Aldh8a1 (2-aminomuconic semialdehyde dehydrogenase) in Mus musculus [Q8BH00]

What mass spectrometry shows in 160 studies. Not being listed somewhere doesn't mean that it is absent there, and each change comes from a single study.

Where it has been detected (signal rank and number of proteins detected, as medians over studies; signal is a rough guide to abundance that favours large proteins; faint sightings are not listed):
- liver	#190 of 4400 (98 studies, middle half 140 to 270)
- hepatocytes	#210 of 3600 (6 studies, 140 to 940)
- kidney	#290 of 4800 (28 studies, middle half 200 to 360)
- urine	#250 of 1300 (2 studies, 220 to 280)
- primary hepatocytes	#560 of 4900 (2 studies, 280 to 840)
- kidney cortex	#360 of 1700 (2 studies, 170 to 560)
- kidney (Mus musculus with Mouse kidney parvovirus)	#410 of 2100 (1 study)
- kidney tubules	#740 of 6100 (2 studies, 560 to 910)
- blood plasma	#390 of 1200 (2 studies, 350 to 420)
- blood plasma (Mus musculus with Candida albicans)	#300 of 450 (1 study)
- glomerulus	#1100 of 5100 (4 studies, 880 to 2300)
- kidney abscess (Mus musculus with Staphylococcus aureus)	#920 of 2100 (1 study)
- abscess interface (Mus musculus with Staphylococcus aureus)	#950 of 2200 (1 study)
- subcutaneous adipose tissue	#2200 of 8700 (1 study)
- quadriceps muscle	#1300 of 3100 (1 study)
- visceral adipose tissue	#2600 of 8700 (1 study)
- kidney glomerulus	#3300 of 8800 (1 study)
- glomeruli	#4500 of 9700 (1 study)
- blood myeloid cells	#3700 of 6000 (1 study)
- cortical neurons	#3600 of 5400 (1 study)
- liver sinusoidal endothelial cells	#4100 of 6500 (1 study)
- astrocytes	#4100 of 6100 (1 study)
- brown adipose tissue	#5100 of 7900 (1 study)
- embryonic fibroblasts	#5900 of 8800 (1 study)
- primary neurons	#6300 of 9200 (1 study)

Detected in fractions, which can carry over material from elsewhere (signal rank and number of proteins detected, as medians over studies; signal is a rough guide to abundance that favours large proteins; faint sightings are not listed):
- liver, cytoplasm	#120 of 6600 (1 study)
- liver, post-nuclear supernatant	#140 of 3800 (1 study)
- liver, membranes	#150 of 3500 (1 study)
- liver, extracellular vesicles	#120 of 1400 (1 study)
- liver, extracellular matrix	#240 of 2800 (1 study)
- kidney, extracted fraction	#210 of 2300 (1 study)
- liver, nuclear extract	#360 of 6500 (1 study)
- hepatocytes, culture medium	#240 of 1400 (1 study)
- primary hepatocytes, culture medium	#410 of 2900 (1 study)
- Melan-A cells, extracellular vesicles	#220 of 830 (1 study)
- liver, mitochondria	#500 of 2700 (1 study)
- kidney, nuclear extract	#830 of 7200 (1 study)
- liver, nucleus	#820 of 2800 (1 study)

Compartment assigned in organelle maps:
- mitochondrion (UniProt gives cytoplasm)	E14TG2a cells
- cytoplasm	liver

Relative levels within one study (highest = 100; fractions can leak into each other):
- liver 100, heart 66, kidney 61, lung 55, down to spleen 24
- liver 100, kidney 66, brain 7
- kidney 100
- liver 100, kidney 66, brain 12
- kidney 100, liver 87
- fractions of 4T1 cells: small extracellular vesicles 100, large extracellular vesicles 24, blebbisomes 13, 2800 g pellet 6

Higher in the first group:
- kidney of C57BL/6J mice | 4 weeks vs 1 week of age | 33x (n=10)
- liver of C57BL/6J mice | 4 weeks vs 1 week of age | 1.7x (n=10)

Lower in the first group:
- extracellular vesicles from J774 mouse macrophage cultures | Coxiella burnetii infection vs uninfected | 1.8x
- kidney of adult mice | unilateral ureteral obstruction vs sham operation | 17x (n=5)
- extracted fraction of kidneys from mice | Pkd1nl/nl vs wild type | 6.2x (n=4)
- kidney of mice with hepatocyte-specific Uox deletion and control mice | liver-specific Uox knockout vs control | 1.6x (n=6)
- mitochondria isolated from liver of adult C3H/HeJ mice | DEN-induced tumor vs saline-treated liver | 2.3x (n=8)
- livers of 5-week-old HyD-LIR flox/flox mice | hepatocyte-specific HyD-LIR-Venus expression (Alb-Cre) vs HyD-LIR flox/flox control without Cre | 1.8x
- liver of male C57BL/6 mice | CCl4 vs olive oil control | 1.5x (n=3)
- liver of LAP-tTA/tetO-MYC mice | MYC-driven hepatocellular carcinoma (MYC on) vs normal liver (MYC off) | 5.4x (n=9)
- liver of mice | advanced NASH (fibrotic) vs normal | 1.5x (n=8)
- liver of mice | liver-specific Lonp1 knockout vs wild type | 2.3x (n=3)
- cytoplasmic fraction of livers from 3-month-old C57BL/6 mice | hepatocyte-specific Atg7 knockout vs control | 1.6x

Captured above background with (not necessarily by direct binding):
- streptavidin enrichments from pieces of mouse liver incubated with clickable probes | probe 3ha-labelled enrichment vs no-probe control | 2.5x (n=6)

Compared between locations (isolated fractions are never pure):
- Mus musculus | abscess interface vs cortex, 10 days post infection | quantified only in Cortex 10 dpi (n=2)
- Mus musculus | heart vs skeletal muscle | 1.6x higher (n=4)
- Mus musculus | kidney vs brain | 9.1x higher (n=2)
- Mus musculus | kidney vs brain | 5.3x higher (n=2)
- Mus musculus nuclear extract | kidney vs liver, ZT4 | 2.6x lower (n=3)
- Mus musculus | liver vs kidney | 1.5x higher (n=4)
- Mus musculus | liver vs brain | 14x higher (n=2)
- Mus musculus | liver vs brain | 8.1x higher (n=2)
- Mus musculus | lung vs kidney | quantified only in kidney (n=3)
- Mus musculus membranes | lung vs liver | quantified only in Liver untreated (n=3)
- Mus musculus nuclear extract | lung vs liver, ZT10 | 4.7x lower (n=3)